**Protein ZRG17 (ZRG17) in Saccharomyces cerevisiae**

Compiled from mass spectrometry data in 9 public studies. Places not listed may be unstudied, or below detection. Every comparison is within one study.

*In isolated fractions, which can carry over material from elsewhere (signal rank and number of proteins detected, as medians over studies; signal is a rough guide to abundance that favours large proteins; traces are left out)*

• cultured cells, ER membranes, Rtn1 immunoisolation | #610 of 2300 (1 study)
• cultured cells, ER membranes, Elo3 immunoisolation | #620 of 2100 (1 study)

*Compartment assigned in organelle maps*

• Golgi apparatus (UniProt gives endoplasmic reticulum) | yeast cells

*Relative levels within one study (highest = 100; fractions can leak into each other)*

• fractions of cultured cells: ER membranes, Rtn1 immunoisolation 100, carbonate-washed membranes 23, crude membranes 10, whole 4

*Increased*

• tunicamycin (4 h) vs untreated [wild-type Saccharomyces cerevisiae cells grown in SCD medium]: 1.6x (n=4)

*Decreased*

• Zeocin vs untreated, in wild-type cells [chromatin fraction of alpha-factor G1-arrested Saccharomyces cerevisiae cells]: 1.4x (n=3)

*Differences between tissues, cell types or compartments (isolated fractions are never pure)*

• Elo3-isolated ER membranes vs whole cell lysate [Saccharomyces cerevisiae cells expressing Elo3 bait grown in SCD complete medium]: 13x higher (n=3)
• Rtn1-isolated ER membranes vs whole cell lysate [Saccharomyces cerevisiae cells expressing Rtn1 bait grown in SCD complete medium]: 12x higher (n=3)

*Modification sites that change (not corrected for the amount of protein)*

• S137 phosphorylation (P53735): nitrogen starvation vs exponential growth, wild type [Saccharomyces cerevisiae wild-type cells grown in synthetic dextrose complete medium]: 1.7x higher (n=6)
• S137 phosphorylation (P53735): starvation vs exponential growth [Saccharomyces cerevisiae BY4741 cells]: 1.8x higher (n=2)
• S16 phosphorylation (P53735): rapamycin for 1 h vs untreated, in npr1 deletion cells [Saccharomyces cerevisiae cells grown in synthetic dextrose complete medium]: 1.5x lower (n=3)
• S187 phosphorylation (P53735): starvation vs exponential growth [Saccharomyces cerevisiae BY4741 cells]: 12x lower (n=2)
• S187 and/or S188 phosphorylation (P53735): heat shock vs exponential growth, both untreated [Saccharomyces cerevisiae cells grown in SD medium]: quantified only in exponential untreated (n=3)
• S188 phosphorylation (P53735): starvation vs exponential growth [Saccharomyces cerevisiae BY4741 cells]: 7.9x lower (n=2)
• S496 phosphorylation (P53735): 8 days of starvation vs exponential growth, both untreated [Saccharomyces cerevisiae cells grown in SD medium]: 5.7x lower (n=3)
• S496 phosphorylation (P53735): heat shock vs exponential growth, both untreated [Saccharomyces cerevisiae cells grown in SD medium]: 2.6x lower (n=3)
• S498 phosphorylation (P53735): 8 days of starvation vs exponential growth, both untreated [Saccharomyces cerevisiae cells grown in SD medium]: 4.7x lower (n=3)
• S498 phosphorylation (P53735): starvation vs exponential growth [Saccharomyces cerevisiae BY4741 cells]: 9x lower (n=2)
• S499 phosphorylation (P53735): nitrogen starvation vs exponential growth, wild type [Saccharomyces cerevisiae wild-type cells grown in synthetic dextrose complete medium]: 2.2x lower (n=6)
• T23 phosphorylation (P53735): nitrogen starvation vs exponential growth, wild type [Saccharomyces cerevisiae wild-type cells grown in synthetic dextrose complete medium]: 1.6x lower (n=6)